**Plasma metabolites in LDL receptor-null mice given oral trifluoroacetate (positive-mode LC-MS)**

Female mice lacking the LDL receptor, a model prone to high blood cholesterol and atherosclerosis, received trifluoroacetate (TFA) or PBS vehicle by daily oral gavage for two weeks, and their plasma was profiled by untargeted reversed-phase LC-MS in positive ion mode. TFA is the counterion left on many synthetic peptides after purification and was long assumed to be inert. The study reports that it activates PPAR-alpha, the nuclear receptor that drives peroxisome proliferation and fatty acid oxidation in the liver.

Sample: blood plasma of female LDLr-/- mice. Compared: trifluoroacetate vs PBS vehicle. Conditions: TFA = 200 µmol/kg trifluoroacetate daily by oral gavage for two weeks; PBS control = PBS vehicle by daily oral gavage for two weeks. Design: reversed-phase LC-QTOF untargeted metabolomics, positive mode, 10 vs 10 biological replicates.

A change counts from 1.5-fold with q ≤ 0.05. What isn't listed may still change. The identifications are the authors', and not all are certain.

Of 14 compounds compared, 2 were higher and 8 lower in “TFA” than in “PBS control”.

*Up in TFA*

| Name | Fold | Same direction in | q |
| --- | --- | --- | --- |
| Deoxycorticosterone | 1.5x | 9/10 | 0.003 |
| LPC 22:5 | 1.5x | 10/10 | 2e-05 |

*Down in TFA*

| Molecule | Fold | Same direction in | q |
| --- | --- | --- | --- |
| LPC O-18:0 | 1.9x | 10/10 | 1e-09 |
| LPC 19:0 | 1.8x | 10/10 | 7e-08 |
| LPC O-18:1 | 1.7x | 10/10 | 1e-09 |
| LPC O-16:0 | 1.7x | 10/10 | 2e-11 |
| PC 33:2 | 1.6x | 10/10 | 1e-06 |
| LPC 17:0 | 1.5x | 10/10 | 3e-08 |
| CAR 12:0 | 1.5x | 9/10 | 0.002 |
| LPC 22:1 | 1.5x | 10/10 | 1e-07 |

Most of the features that decrease are lysophosphatidylcholines, including the ether-linked LPC O-16:0, O-18:0 and O-18:1 and odd-chain species such as LPC 17:0 and 19:0. Lauroylcarnitine (CAR 12:0), a medium-chain acylcarnitine, also falls. Only a small set of annotated features was reported, and lipid annotations from accurate mass alone do not fix chain positions or isomers.